**SYNRG (Synergin gamma), Gallus gallus**

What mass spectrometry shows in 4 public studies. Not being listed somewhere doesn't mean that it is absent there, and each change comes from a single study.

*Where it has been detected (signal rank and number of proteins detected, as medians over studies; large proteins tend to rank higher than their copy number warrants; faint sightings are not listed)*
  bursa of Fabricius (Gallus gallus with Reticuloendotheliosis virus)	no. 1400 of 5600 (1 study)
  brain	no. 1900 of 6300 (1 study)
  DT40 cells	no. 2300 of 6100 (1 study)
  midbrain	no. 3800 of 5800 (1 study)